**RNA-binding protein 33 (RBM33), Homo sapiens (entries 1 to 228 of 457)**

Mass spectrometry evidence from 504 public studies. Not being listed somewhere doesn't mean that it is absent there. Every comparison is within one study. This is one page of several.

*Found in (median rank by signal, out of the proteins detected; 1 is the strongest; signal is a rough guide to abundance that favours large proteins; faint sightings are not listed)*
- JJN-3 cells	rank 1400 of 8400 (1 study)
- iPSC-derived retinal pigment epithelium	rank 1400 of 7600 (1 study)
- RPMI-8226 cells	rank 1300 of 6200 (2 studies, 770 to 1800)
- RC-K8 cells	rank 1600 of 7800 (1 study)
- NCM460 cells	rank 660 of 1300 (1 study)
- D283 Med cells	rank 1900 of 9600 (1 study)
- NCI-H929 cells	rank 1800 of 8500 (1 study)
- MEL202 R625G-DEG cells	rank 2000 of 7900 (1 study)
- pelvis bone marrow	rank 1700 of 5500 (1 study)
- vertebra bone marrow	rank 1700 of 5400 (1 study)
- OCI-Ly1 cells	rank 2100 of 7900 (1 study)
- LS180 cells	rank 2600 of 11000 (1 study)
- colon cancer cells	rank 2000 of 6100 (1 study)
- SK-OV-3 cells	rank 1800 of 4800 (1 study)
- SK-MEL-28 cells	rank 2700 of 11000 (1 study)
- MD55A3 cells	rank 2300 of 7700 (1 study)
- Flp-In T-REx 293 cells	rank 2400 of 8300 (1 study)
- SW480 and SW620 cells	rank 1600 of 3700 (1 study)
- SEM cells	rank 2400 of 8100 (1 study)
- ABC-1 cells	rank 1600 of 3300 (1 study)
- prostate cancer cells	rank 2700 of 9600 (1 study)
- melanoma cells	rank 2400 of 7400 (1 study)
- urothelial cells	rank 2400 of 7500 (1 study)
- Merkel cell carcinoma xenograft tumor (Homo sapiens with Mus musculus)	rank 2900 of 11000 (1 study)
- renal proximal tubular epithelial cells	rank 2500 of 7500 (1 study)
- HT-29 cells	rank 2600 of 8300 (4 studies, 2100 to 3400)
- KMS-34 cells	rank 2000 of 4700 (1 study)
- Ishikawa cells	rank 2400 of 6800 (1 study)
- urothelial cells (Homo sapiens with BK polyomavirus)	rank 2500 of 7500 (1 study)
- renal proximal tubular epithelial cells (Homo sapiens with BK polyomavirus)	rank 2500 of 7500 (1 study)
- CD34+ hematopoietic stem/progenitor cells	rank 2500 of 7000 (1 study)
- HFFF-TERT fibroblasts (Homo sapiens with Human betaherpesvirus 5)	rank 2500 of 7000 (2 studies, 2200 to 2800)
- fibroblasts (Homo sapiens with Murine respirovirus)	rank 2500 of 7300 (1 study)
- OPM-2 cells	rank 2700 of 8100 (1 study)
- OVCAR-8 cells	rank 2400 of 6600 (1 study)
- peripheral blood AML blasts	rank 2300 of 5500 (1 study)
- SUM159PT cells	rank 2500 of 6800 (2 studies, 2100 to 3000)
- LP-1 cells	rank 2800 of 8100 (1 study)
- Hep3B2.1-7 cells	rank 2500 of 6600 (1 study)
- cancer cell lines	rank 2600 of 6900 (2 studies, 1500 to 3700)
- BeWo b30 cells	rank 2000 of 4000 (1 study)
- THP-1 macrophages (Homo sapiens with Vaccinia virus)	rank 2700 of 7200 (1 study)
- HMC3 cells	rank 2800 of 8100 (2 studies, 730 to 4900)
- HaCaT cells (Homo sapiens with Human alphaherpesvirus 1)	rank 2600 of 6600 (1 study)
- BT40 cells	rank 2200 of 4600 (1 study)
- cultured breast cell line	rank 2700 of 6900 (1 study)
- Ramos cells	rank 2400 of 5500 (4 studies, 2000 to 2900)
- MEG-01 cells	rank 2800 of 7300 (2 studies, 2300 to 3300)
- MM.1S cells	rank 2600 of 6400 (6 studies, 1800 to 3300)
- colon organoids	rank 2800 of 7500 (1 study)
- monocytes	rank 2100 of 3900 (1 study)
- mesenchymal stem cells	rank 2700 of 6900 (2 studies, 2200 to 3300)
- NALM-6 cells	rank 3000 of 8100 (1 study)
- HPAC cells	rank 2600 of 6100 (1 study)
- neurons	rank 2600 of 5800 (1 study)
- 1321N1 cells	rank 3500 of 11000 (1 study)
- Huh7 cells (Homo sapiens with MERS coronavirus)	rank 2800 of 6900 (1 study)
- Hs 578T cells	rank 2500 of 5500 (1 study)
- T-ALL cells	rank 3000 of 7500 (1 study)
- Caco-2 cells	rank 3000 of 7400 (1 study)
- RERF-LC-KJ cells	rank 2000 of 3300 (1 study)
- MOLT-4 cells	rank 2600 of 5600 (2 studies, 2200 to 3000)
- cortical plate	rank 1800 of 2600 (1 study)
- HEK293T cells	rank 2800 of 6300 (30 studies, middle half 2100 to 3400)
- lymphoma cell lines	rank 3400 of 9100 (1 study)
- Jurkat cells	rank 2900 of 6700 (12 studies, middle half 2400 to 3100)
- T47D cells	rank 2400 of 4800 (1 study)
- VCaP cells	rank 2800 of 6300 (2 studies)
- peripheral blood leukemia cells	rank 2700 of 5600 (3 studies, 2400 to 3100)
- SU.86.86 cells	rank 3200 of 7900 (1 study)
- glioma stem cells	rank 3300 of 8500 (2 studies, 2900 to 3700)
- SNU-C5 cells (Homo sapiens with Escherichia coli)	rank 3400 of 9100 (1 study)
- JeKo-1 cells	rank 2700 of 5500 (1 study)
- U-87 MG cells	rank 3200 of 7900 (2 studies, 2600 to 3800)
- BT-549 cells	rank 2800 of 6100 (2 studies, 2200 to 3400)
- peripheral blood leukocytes	rank 2300 of 4100 (1 study)
- HPNE cells	rank 2600 of 4900 (1 study)
- HCT116 cells	rank 3000 of 6700 (19 studies, middle half 2500 to 3300)
- KYSE-270 cells	rank 3300 of 8300 (1 study)
- double-positive cells	rank 2800 of 5800 (1 study)
- Kasumi-1 cells	rank 2600 of 5200 (2 studies, 1900 to 3300)
- THP-1 macrophages	rank 2900 of 6300 (2 studies, 2600 to 3200)
- VL-17A cells	rank 2900 of 6100 (1 study)
- iPSC-derived macrophages	rank 3500 of 9100 (1 study)
- K562 cells	rank 3100 of 7000 (14 studies, middle half 2700 to 3700)
- SK-N-BE(2) cells (Homo sapiens with Human alphaherpesvirus 3)	rank 2800 of 5600 (1 study)
- trophectoderm-like cells	rank 3400 of 8600 (1 study)
- SNU-423 cells	rank 3000 of 6600 (1 study)
- stem cell-derived cerebral organoids	rank 2800 of 5600 (1 study)
- neuroblastoma cells	rank 2300 of 3800 (1 study)
- cerebral organoids	rank 3200 of 7200 (4 studies, 2000 to 4300)
- SNU-C5 cells	rank 3400 of 8000 (1 study)
- HK-2 cells (Homo sapiens with Severe acute respiratory syndrome coronavirus 2)	rank 2500 of 4300 (1 study)
- embryonic stem cells	rank 3200 of 7200 (5 studies, 2400 to 5100)
- SW480 cells	rank 3100 of 6700 (8 studies, middle half 2400 to 3600)
- COR-L24 cells	rank 3500 of 8500 (1 study)
- MOLM-13 cells	rank 3300 of 7600 (2 studies)
- ERα-CALUX cells	rank 2600 of 4700 (1 study)
- MCF10A cells	rank 3300 of 7300 (4 studies, 2900 to 4600)
- HEK293 cells	rank 3300 of 7100 (24 studies, middle half 2600 to 3800)
- SCC13 cells	rank 2600 of 4400 (1 study)
- A549-ACE2 cells	rank 3000 of 5700 (2 studies, 2900 to 3000)
- 451Lu cells	rank 2500 of 4000 (1 study)
- MIA PaCa-2 cells	rank 3100 of 6100 (7 studies, 1400 to 3700)
- Capan-2 cells	rank 2700 of 4900 (1 study)
- EA.hy926 cells	rank 3500 of 7900 (2 studies, 2900 to 4000)
- NB1 cells	rank 3600 of 8300 (2 studies, 3300 to 3900)
- HPB-ALL cells	rank 2200 of 3200 (1 study)
- RKO cells	rank 3300 of 7000 (5 studies, 1900 to 4100)
- dentate gyrus	rank 2800 of 4900 (1 study)
- T cells	rank 2900 of 5400 (1 study)
- KBM-7 cells	rank 3500 of 7500 (1 study)
- Calu-3 cells	rank 3500 of 7400 (2 studies, 2900 to 4000)
- soleus muscle	rank 3100 of 5800 (1 study)
- HCCLM3 cells	rank 3100 of 5800 (1 study)
- medulloblastoma	rank 3500 of 7700 (2 studies, 3300 to 3800)
- MDA-MB-468 cells	rank 3500 of 7400 (2 studies, 2700 to 4200)
- NB4 cells	rank 3100 of 6000 (1 study)
- U1 cells (Homo sapiens with Human immunodeficiency virus 1)	rank 3300 of 6400 (1 study)
- PNT1A cells	rank 3000 of 5300 (1 study)
- skin fibroblasts	rank 3300 of 6500 (2 studies, 2800 to 3800)
- MV4-11 cells	rank 3200 of 6300 (6 studies, 2000 to 4000)
- OCI-AML3 cells	rank 3200 of 6000 (1 study)
- THP-1 cells	rank 3200 of 6100 (9 studies, middle half 2700 to 3400)
- SK-N-BE(2) cells	rank 3300 of 6600 (2 studies, 2900 to 3800)
- Flp-In 293 cells	rank 3600 of 7700 (1 study)
- H4 neuroglioma cells	rank 2400 of 3500 (1 study)
- BT-474 cells	rank 3200 of 6100 (3 studies, 2400 to 3600)
- SW620 cells	rank 3400 of 6800 (3 studies, 3300 to 3700)
- RS4;11 cells	rank 3200 of 5800 (1 study)
- ovarian clear cell carcinoma cells	rank 3200 of 6100 (1 study)
- intestinal organoid monolayers	rank 3300 of 6300 (1 study)
- A549-ACE2 cells (Homo sapiens with Severe acute respiratory syndrome coronavirus 2)	rank 3000 of 5200 (3 studies, 2900 to 3100)
- NLF cells	rank 2500 of 3600 (1 study)
- neural stem cells	rank 3800 of 8400 (2 studies, 3600 to 4000)
- pancreas	rank 3300 of 6200 (1 study)
- naive T cells	rank 3000 of 5400 (1 study)
- hESC-derived organoids	rank 3500 of 7200 (1 study)
- SK-MEL-2 cells	rank 3400 of 6600 (1 study)
- OCI-AML2 cells	rank 3000 of 5200 (2 studies, 2500 to 3500)
- LS174T cells	rank 3200 of 6000 (1 study)
- Caco-2 cells (Homo sapiens with Severe acute respiratory syndrome coronavirus 2)	rank 3000 of 5200 (3 studies, 2600 to 3000)
- Panc 10.05 cells	rank 3100 of 5500 (1 study)
- medulloblastoma tumor	rank 3800 of 8300 (1 study)
- H441 cells	rank 3700 of 7700 (2 studies, 3600 to 3800)
- iPSC-derived neuronal cells	rank 3700 of 7600 (1 study)
- EOL-1 cells	rank 3200 of 5900 (1 study)
- TT cells	rank 3800 of 8100 (1 study)
- MCF-7 cells	rank 3600 of 7400 (11 studies, middle half 3000 to 3900)
- iPSC-derived neurons	rank 3500 of 6900 (5 studies, 2800 to 4300)
- A-498 cells	rank 3600 of 7400 (1 study)
- fibroblasts	rank 3500 of 7000 (2 studies, 2600 to 4500)
- SH-SY5Y cells	rank 3800 of 8000 (10 studies, middle half 3500 to 4400)
- OVCAR-3 cells	rank 3900 of 8700 (2 studies, 3700 to 4200)
- telencephalic organoids	rank 3300 of 5900 (1 study)
- neural progenitor cells	rank 3600 of 7300 (3 studies, 3200 to 4300)
- EBC-1 cells	rank 3600 of 7100 (1 study)
- induced neurons	rank 3700 of 7600 (3 studies, 1500 to 5000)
- HD-MB03 cells	rank 2800 of 4300 (2 studies, 2500 to 3100)
- MDA-MB-231 cells	rank 3300 of 6100 (10 studies, middle half 2500 to 3700)
- Mono-Mac-6 cells	rank 3300 of 6000 (1 study)
- DKFZ-BT40 cells	rank 3200 of 5600 (1 study)
- HaCaT cells	rank 3900 of 8400 (3 studies, 2900 to 4600)
- GSC456 glioblastoma stem cells	rank 3600 of 7000 (1 study)
- U2OS cells	rank 3800 of 8000 (5 studies, 3500 to 4800)
- KCNR cells	rank 4000 of 8700 (1 study)
- testis	rank 3300 of 5700 (1 study)
- induced pluripotent stem cells	rank 3800 of 7800 (13 studies, middle half 2900 to 4500)
- ARPE-19 cells	rank 3900 of 8300 (1 study)
- UT-7 cells	rank 3300 of 5900 (1 study)
- MM6 cells	rank 3300 of 5900 (1 study)
- AsPC-1 cells	rank 3500 of 6700 (1 study)
- A549 cells (Homo sapiens with Influenza B virus)	rank 3100 of 5300 (1 study)
- Huh7 cells (Homo sapiens with SARS coronavirus)	rank 3500 of 6500 (1 study)
- intestinal organoid monolayers (Homo sapiens with microbial community)	rank 3400 of 6300 (1 study)
- memory T cells	rank 3200 of 5500 (1 study)
- H460 cells	rank 3500 of 6500 (1 study)
- fibroblasts (Homo sapiens with Human betaherpesvirus 5)	rank 3600 of 6900 (1 study)
- HepG2 cells	rank 3700 of 7200 (15 studies, middle half 3300 to 4200)
- skin tumor	rank 3500 of 6500 (1 study)
- PLB-985 cells	rank 3400 of 5900 (1 study)
- OCI-AML5 cells	rank 3300 of 5900 (1 study)
- T-REx-293 cells	rank 3700 of 7100 (2 studies, 3500 to 3800)
- glioblastoma cells	rank 3700 of 7200 (3 studies, 2800 to 5900)
- LM2 cells	rank 3800 of 7400 (1 study)
- U-937 cells	rank 3400 of 6100 (4 studies, 2300 to 3700)
- PC-3 cells	rank 3800 of 7500 (3 studies, 3100 to 5900)
- pluripotent stem cell-derived neurons	rank 2800 of 4100 (1 study)
- AML blasts	rank 3400 of 5800 (2 studies, 3300 to 3500)
- PL-21 cells	rank 3400 of 5700 (1 study)
- ME-1 cells	rank 3400 of 5800 (1 study)
- A549-hACE2 cells	rank 3700 of 6700 (1 study)
- colorectal cancer organoids	rank 3500 of 6200 (1 study)
- SW1463 cells	rank 4100 of 8600 (1 study)
- luminal progenitor cells	rank 3400 of 5800 (1 study)
- MAST109 cells	rank 4200 of 8700 (1 study)
- AML cells	rank 3400 of 5700 (3 studies, 2700 to 3500)
- SIG-M5 cells	rank 3400 of 5800 (1 study)
- cervical squamous cell carcinoma cells	rank 3600 of 6300 (1 study)
- OV81.2 cells	rank 3800 of 7200 (1 study)
- LNCaP AI cells	rank 3700 of 6700 (1 study)
- GAMG cells	rank 3900 of 7400 (1 study)
- A549-hACE2 cells (Homo sapiens with Severe acute respiratory syndrome coronavirus 2)	rank 3700 of 6700 (1 study)
- Panc-1 cells	rank 3700 of 6600 (5 studies, 2600 to 4500)
- TIG-3 cells	rank 3700 of 6700 (1 study)
- H9 embryonic stem cells	rank 3000 of 4600 (1 study)
- ML-2 cells	rank 3400 of 5800 (1 study)
- blastocyst	rank 3400 of 5800 (1 study)
- DU145 cells	rank 3600 of 6200 (2 studies, 3300 to 3800)
- cortical organoids	rank 3400 of 5500 (2 studies, 3200 to 3500)
- Calu-3 cells (Homo sapiens with Severe acute respiratory syndrome coronavirus 2)	rank 3900 of 7400 (3 studies, 3000 to 4800)
- pericytes (Homo sapiens with Human immunodeficiency virus 1 with Severe acute respiratory syndrome coronavirus 2)	rank 3700 of 6500 (1 study)
- A375 cells	rank 3700 of 6500 (8 studies, middle half 3400 to 3800)
- TEX cells	rank 3700 of 6800 (1 study)
- pericytes (Homo sapiens with Severe acute respiratory syndrome coronavirus 2)	rank 3700 of 6500 (1 study)
- AC16 cells (Homo sapiens with Severe acute respiratory syndrome coronavirus 2)	rank 3000 of 4400 (1 study)
- skull bone marrow	rank 3000 of 4300 (1 study)
- A549 cells	rank 4000 of 7400 (15 studies, middle half 3700 to 4300)
- HT-1080 cells	rank 4200 of 8200 (3 studies, 2400 to 5300)
- pericytes	rank 3700 of 6500 (1 study)
- HMy2.C1R cells	rank 4000 of 7700 (1 study)
- QBI-293 cells	rank 3900 of 7000 (1 study)
- prostate cancer organoids	rank 3900 of 7100 (1 study)
- H4 cells	rank 3300 of 5100 (1 study)
- KM12 cells	rank 3400 of 5500 (2 studies, 2900 to 4000)
- HEK293 Flp-In cells	rank 4300 of 8400 (1 study)
- BT-20 cells	rank 4200 of 8100 (1 study)
- LGG275 astrocytoma cells	rank 3400 of 5300 (1 study)